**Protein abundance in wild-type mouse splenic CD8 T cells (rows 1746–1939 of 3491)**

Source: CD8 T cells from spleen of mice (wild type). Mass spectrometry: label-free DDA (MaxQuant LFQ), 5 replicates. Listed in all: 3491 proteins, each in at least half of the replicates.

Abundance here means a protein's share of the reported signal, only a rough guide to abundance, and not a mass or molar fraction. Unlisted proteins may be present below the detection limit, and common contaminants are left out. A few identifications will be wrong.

rank	gene	name	amount (ppm)	found_in
1746	Ugp2	UTP--glucose-1-phosphate uridylyltransferase	50	5/5
1747	Prkag1	5'-AMP-activated protein kinase subunit gamma-1	50	5/5
1748	Nup54	Nuclear pore complex protein Nup54	50	5/5
1749	Tp53bp1	TP53-binding protein 1	50	5/5
1750	Babam2	BRISC and BRCA1-A complex member 2	50	5/5
1751	Gnpda2	Glucosamine-6-phosphate deaminase 2	50	5/5
1752	Zc3h15	Zinc finger CCCH domain-containing protein 15	50	5/5
1753	Aatf	Protein AATF	50	5/5
1754	Trmt6	tRNA (adenine(58)-N(1))-methyltransferase non-catalytic subunit TRM6	50	5/5
1755	Ist1	IST1 homolog	50	5/5
1756	IntS13	Integrator complex subunit 13	50	5/5
1757	Macf1	Microtubule-actin cross-linking factor 1, isoforms 1/2/3/4	50	5/5
1758	Otulinl	Inactive ubiquitin thioesterase OTULINL	50	5/5
1759	Mrto4	mRNA turnover protein 4 homolog	49	5/5
1760	Acbd3	Golgi resident protein GCP60	49	5/5
1761	Pcmt1	Protein-L-isoaspartate(D-aspartate) O-methyltransferase	49	5/5
1762	Thoc5	THO complex subunit 5 homolog	49	5/5
1763	Wdr3	WD repeat-containing protein 3	49	5/5
1764	Ppil2	RING-type E3 ubiquitin-protein ligase PPIL2	49	5/5
1765	Polr2g	DNA-directed RNA polymerase II subunit RPB7	49	5/5
1766	Mvp	Major vault protein	49	5/5
1767	Skic3	Superkiller complex protein 3	49	5/5
1768	Slc3a2	Amino acid transporter heavy chain SLC3A2	49	5/5
1769	Cops6	COP9 signalosome complex subunit 6	49	5/5
1770	Gbp6	Guanylate-binding protein 6	49	5/5
1771	Asah1	Acid ceramidase	49	5/5
1772	Fbxo22	F-box only protein 22	49	5/5
1773	Faf2	FAS-associated factor 2	49	5/5
1774	Tfg	PB1 domain-containing protein	49	5/5
1775	Ermp1	Endoplasmic reticulum metallopeptidase 1	48	5/5
1776	Ankrd13a	Ankyrin repeat domain-containing protein 13A	48	5/5
1777	Tprkb	EKC/KEOPS complex subunit Tprkb	48	5/5
1778	Ppwd1	Peptidylprolyl isomerase domain and WD repeat-containing protein 1	48	5/5
1779	Gatad2b	Transcriptional repressor p66-beta	48	5/5
1780	Nle1	Notchless protein homolog 1	48	5/5
1781	Acy1	Aminoacylase-1	48	5/5
1782	Vps25	Vacuolar protein-sorting-associated protein 25	48	5/5
1783	Smad3	Mothers against decapentaplegic homolog 3	48	5/5
1784	Reps1	RalBP1-associated Eps domain-containing protein 1	48	3/5
1785	Tmx1	Thioredoxin-related transmembrane protein 1	48	5/5
1786	Ufd1	Ubiquitin recognition factor in ER-associated degradation protein 1	48	5/5
1787	Eif2b4	Translation initiation factor eIF2B subunit delta	48	5/5
1788	Nudcd1	NudC domain-containing protein 1	48	5/5
1789	Ddx54	ATP-dependent RNA helicase DDX54	48	5/5
1790	Yy1	Transcriptional repressor protein YY1	48	5/5
1791	Utp23	rRNA-processing protein UTP23 homolog	48	5/5
1792	Nhlrc2	NHL repeat-containing protein 2	48	5/5
1793	Preb	Guanine nucleotide-exchange factor SEC12	48	5/5
1794	Vps36	Vacuolar protein-sorting-associated protein 36	48	5/5
1795	Wasf2	Actin-binding protein WASF2	48	5/5
1796	Eed	Polycomb protein EED	47	5/5
1797	Vcpip1	Deubiquitinating protein VCPIP1	47	5/5
1798	Pacs1	Phosphofurin acidic cluster sorting protein 1	47	5/5
1799	Ppan	Suppressor of SWI4 1 homolog	47	5/5
1800	Atp5f1e	ATP synthase F(1) complex subunit epsilon, mitochondrial	47	5/5
1801	Rad50	DNA repair protein RAD50	47	5/5
1802	Tmsb4x	Thymosin beta-4	47	5/5
1803	Pdcd10	Programmed cell death protein 10	47	5/5
1804	Zc3h18	Zinc finger CCCH domain-containing protein 18	47	5/5
1805	Fgd3	FYVE, RhoGEF and PH domain-containing protein 3	47	5/5
1806	Aldh1b1	Aldehyde dehydrogenase X, mitochondrial	47	5/5
1807	Ilvbl	2-hydroxyacyl-CoA lyase 2	47	5/5
1808	Dimt1	Dimethyladenosine transferase	47	5/5
1809	Acp6	Lysophosphatidic acid phosphatase type 6	47	5/5
1810	Scly	Selenocysteine lyase	47	5/5
1811	Mphosph10	U3 small nucleolar ribonucleoprotein protein MPP10	47	5/5
1812	Tbc1d1	TBC1 domain family member 1	47	5/5
1813	Gmppa	Mannose-1-phosphate guanylyltransferase regulatory subunit alpha	47	5/5
1814	Cnot3	CCR4-NOT transcription complex subunit 3	46	5/5
1815	Isg15	Ubiquitin-like protein ISG15	46	5/5
1816	Nbeal2	Neurobeachin-like protein 2	46	5/5
1817	Polr1c	DNA-directed RNA polymerases I and III subunit RPAC1	46	5/5
1818	Sf3b4	Splicing factor 3B subunit 4	46	5/5
1819	Cd247	T-cell surface glycoprotein CD3 zeta chain	46	5/5
1820	Bccip	BRCA2 and CDKN1A-interacting protein	46	5/5
1821	Rad23a	UV excision repair protein RAD23 homolog A	46	5/5
1822	Rrp1b	Ribosomal RNA processing protein 1 homolog B	46	5/5
1823	Ly9	T-lymphocyte surface antigen Ly-9	46	5/5
1824	Adrm1	Proteasomal ubiquitin receptor ADRM1	46	5/5
1825	Rbm26	RNA-binding protein 26	46	5/5
1826	Smarca2	SWI/SNF-related matrix-associated actin-dependent regulator of chromatin subfamily A member 2	46	5/5
1827	Dhx36	ATP-dependent DNA/RNA helicase DHX36	46	5/5
1828	Ripk3	Receptor-interacting serine/threonine-protein kinase 3	46	5/5
1829	Rab4b	Ras-related protein Rab-4B	46	5/5
1830	Lmna	Prelamin-A/C	46	5/5
1831	Mpdu1	Mannose-P-dolichol utilization defect 1 protein	46	5/5
1832	Fam98b	Protein FAM98B	46	5/5
1833	Tars2	Threonine--tRNA ligase, mitochondrial	46	5/5
1834	Erbin	Erbin	46	5/5
1835	Gnpnat1	Glucosamine 6-phosphate N-acetyltransferase	46	5/5
1836	Mcmbp	Mini-chromosome maintenance complex-binding protein	45	5/5
1837	Mesd	LRP chaperone MESD	45	5/5
1838	Psme3ip1	PSME3-interacting protein	45	5/5
1839	Rrm1	Ribonucleoside-diphosphate reductase large subunit	45	5/5
1840	Cpsf4	Cleavage and polyadenylation specificity factor subunit 4	45	5/5
1841	Srprb	Signal recognition particle receptor subunit beta	45	5/5
1842	Wdr33	pre-mRNA 3' end processing protein WDR33	45	5/5
1843	Edc3	Enhancer of mRNA-decapping protein 3	45	5/5
1844	Eif4g2	Eukaryotic translation initiation factor 4 gamma 2	45	5/5
1845	Ddx10	Probable ATP-dependent RNA helicase DDX10	45	5/5
1846	Dffb	DNA fragmentation factor subunit beta	45	5/5
1847	Jpt1	Jupiter microtubule associated homolog 1	45	5/5
1848	Rpf2	Ribosome production factor 2 homolog	45	5/5
1849	Usp47	Ubiquitin carboxyl-terminal hydrolase 47	45	5/5
1850	Prkar2a	cAMP-dependent protein kinase type II-alpha regulatory subunit	45	5/5
1851	Mff	Mitochondrial fission factor	45	5/5
1852	Sh3bp1	SH3 domain-binding protein 1	45	5/5
1853	Kri1	Protein KRI1 homolog	45	5/5
1854	Ptpn2	Tyrosine-protein phosphatase non-receptor type 2	45	5/5
1855	Pigs	GPI-anchor transamidase component PIGS	45	5/5
1856	Ppp4r3a	Serine/threonine-protein phosphatase 4 regulatory subunit 3A	44	5/5
1857	Elp1	Elongator complex protein 1	44	5/5
1858	Wdr70	WD repeat-containing protein 70	44	5/5
1859	Rer1	Protein RER1	44	5/5
1860	Ddx56	Probable ATP-dependent RNA helicase DDX56	44	5/5
1861	Eif4e	Eukaryotic translation initiation factor 4E	44	5/5
1862	Lipa	Lysosomal acid lipase/cholesteryl ester hydrolase	44	5/5
1863	Smap2	Stromal membrane-associated protein 2	44	5/5
1864	Gfpt1	Glutamine--fructose-6-phosphate aminotransferase [isomerizing] 1	44	5/5
1865	Uap1l1	UDP-N-acetylhexosamine pyrophosphorylase-like protein 1	44	5/5
1866	Paf1	RNA polymerase II-associated factor 1 homolog	44	5/5
1867	Zcchc8	Zinc finger CCHC domain-containing protein 8	44	5/5
1868	Hdhd2	Haloacid dehalogenase-like hydrolase domain-containing protein 2	44	5/5
1869	Camk4	Calcium/calmodulin-dependent protein kinase type IV	43	5/5
1870	Hsdl1	Inactive hydroxysteroid dehydrogenase-like protein 1	43	5/5
1871	Smarcc1	SWI/SNF complex subunit SMARCC1	43	5/5
1872	Sec61b	Protein transport protein Sec61 subunit beta	43	5/5
1873	Ppm1h	Protein phosphatase 1H	43	5/5
1874	Sirt7	NAD-dependent protein deacetylase sirtuin-7	43	5/5
1875	Efl1	Elongation factor-like GTPase 1	43	5/5
1876	Svil	Supervillin	43	5/5
1877	Araf	Serine/threonine-protein kinase A-Raf	43	5/5
1878	Noc2l	Nucleolar complex protein 2 homolog	43	5/5
1879	Rap1gds1	Rap1 GTPase-GDP dissociation stimulator 1	43	5/5
1880	Ube3a	Ubiquitin-protein ligase E3A	43	5/5
1881	Scp2	Sterol carrier protein 2	43	5/5
1882	Irf2bpl	Probable E3 ubiquitin-protein ligase IRF2BPL	43	5/5
1883	Ddx24	ATP-dependent RNA helicase DDX24	43	5/5
1884	Psmd9	26S proteasome non-ATPase regulatory subunit 9	43	5/5
1885	Ctr9	RNA polymerase-associated protein CTR9 homolog	43	5/5
1886	Tapbpl	Tapasin-related protein	43	5/5
1887	Gnpda1	Glucosamine-6-phosphate deaminase 1	43	5/5
1888	Inpp4b	Type II inositol 3,4-bisphosphate 4-phosphatase	43	5/5
1889	Zc3h14	Zinc finger CCCH domain-containing protein 14	43	5/5
1890	Qtrt1	Queuine tRNA-ribosyltransferase catalytic subunit 1	43	5/5
1891	Ckap5	Cytoskeleton-associated protein 5	42	5/5
1892	Eif2b3	Eukaryotic translation initiation factor 2B, subunit 3	42	5/5
1893	Lyar	Cell growth-regulating nucleolar protein	42	5/5
1894	Nol10	Nucleolar protein 10	42	5/5
1895	Qrich1	Transcriptional regulator QRICH1	42	5/5
1896	Pmpca	Mitochondrial-processing peptidase subunit alpha	42	5/5
1897	Rcl1	RNA 3'-terminal phosphate cyclase-like protein	42	5/5
1898	Nup88	Nuclear pore complex protein Nup88	42	5/5
1899	Abr	Active breakpoint cluster region-related protein	42	5/5
1900	Htra2	Serine protease HTRA2, mitochondrial	42	5/5
1901	Smarce1	SWI/SNF-related matrix-associated actin-dependent regulator of chromatin subfamily E member 1	42	5/5
1902	Utp6	U3 small nucleolar RNA-associated protein 6 homolog	42	5/5
1903	Idi1	Isopentenyl-diphosphate Delta-isomerase 1	42	5/5
1904	Brd4	Bromodomain-containing protein 4	42	5/5
1905	Trim34a/Trim34b	E3 ubiquitin-protein ligase TRIM34A	42	5/5
1906	Ubxn1	UBX domain-containing protein 1	42	5/5
1907	Dcaf1	DDB1- and CUL4-associated factor 1	42	5/5
1908	Ebna1bp2	Probable rRNA-processing protein EBP2	42	5/5
1909	Sdr39u1	Epimerase family protein SDR39U1	42	5/5
1910	Epsti1	Epithelial-stromal interaction protein 1	42	5/5
1911	Trim33	E3 ubiquitin-protein ligase TRIM33	41	5/5
1912	Ubqln2	Ubiquilin-2	41	5/5
1913	Trim65	E3 ubiquitin-protein ligase TRIM65	41	5/5
1914	Tmod3	Tropomodulin-3	41	5/5
1915	Ago1	Protein argonaute-1	41	5/5
1916	Brcc3	Lys-63-specific deubiquitinase BRCC36	41	5/5
1917	Celf1	CUGBP Elav-like family member 1	41	5/5
1918	Ppil3	Peptidyl-prolyl cis-trans isomerase-like 3	41	5/5
1919	Atm	Serine-protein kinase ATM	41	5/5
1920	Lyz2/Lyz1	Lysozyme C-2	41	5/5
1921	Csnk2a2	Casein kinase II subunit alpha'	41	5/5
1922	Mob1a/Mob1b	MOB kinase activator 1A	41	5/5
1923	Aarsd1	Alanyl-tRNA editing protein Aarsd1	41	5/5
1924	Thoc6	THO complex subunit 6 homolog	41	5/5
1925	Sema4d	Semaphorin-4D	41	5/5
1926	Ndufb11	NADH dehydrogenase [ubiquinone] 1 beta subcomplex subunit 11, mitochondrial	41	5/5
1927	Smc6	Structural maintenance of chromosomes protein 6	41	5/5
1928	G3bp2	Ras GTPase-activating protein-binding protein 2	41	5/5
1929	Cwc22	Pre-mRNA-splicing factor CWC22 homolog	41	5/5
1930	Chd8	Chromodomain-helicase-DNA-binding protein 8	41	5/5
1931	Nfs1	Cysteine desulfurase	41	5/5
1932	Wdr77	Methylosome protein WDR77	41	5/5
1933	Dcun1d1	DCN1-like protein 1	41	5/5
1934	Atp6v1h	V-type proton ATPase subunit H	41	5/5
1935	Art2b	T-cell ecto-ADP-ribosyltransferase 2	41	5/5
1936	Arl1	ADP-ribosylation factor-like protein 1	41	5/5
1937	Chd3	Chromodomain helicase DNA-binding protein 3	41	5/5
1938	Cpsf7	Cleavage and polyadenylation specificity factor subunit 7	41	5/5
1939	Tmem14c	Transmembrane protein 14C	40	5/5